== Staphylococcus aureus divIB (Cell division protein DivIB) ==

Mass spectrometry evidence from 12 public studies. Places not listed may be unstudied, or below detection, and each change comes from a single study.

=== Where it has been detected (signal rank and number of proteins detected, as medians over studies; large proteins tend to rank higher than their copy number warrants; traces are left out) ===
  cultured cells: rank 830 of 1600 (9 studies, middle half 670 to 880)

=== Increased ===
  secreted proteins from Staphylococcus aureus USA300 LAC cultures grown in TSB | 6 h vs 3 h of growth | 1.5x (n=4)
  secreted proteins from Staphylococcus aureus USA300 LAC cultures grown in TSB | 16 h vs 3 h of growth | 1.6x (n=4)
  Staphylococcus aureus JE2 (MRSA) cultures grown on agar | growth in milk vs growth on BHI | 2.1x (n=5)
  Staphylococcus aureus JE2 (MRSA) cultures grown on agar | growth in milk vs growth on bovine serum | 5x (n=5)

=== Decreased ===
  Staphylococcus aureus USA300 LAC wild-type cells grown in TSB | 500 µM 2,2-dipyridyl (6 h) vs untreated | 1.9x (n=3)
  Staphylococcus aureus JE2 (MRSA) cultures grown on agar | growth on bovine serum vs growth on BHI | 2.2x (n=5)

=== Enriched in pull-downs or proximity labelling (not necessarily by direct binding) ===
  streptavidin pull-downs of desthiobiotin-clicked proteins from Staphylococcus aureus NCTC 8325 cells | iBynePOX probe pull-down vs DMSO control pull-down | quantified only in iBPOX probe (n=3)

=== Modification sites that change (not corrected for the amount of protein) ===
  S368 phosphorylation (Q2FZ91): Staphylococcus aureus NCTC 8325 cells | acidic pH 5.5 vs pH 7.4, wild type | 3.3x higher (n=4)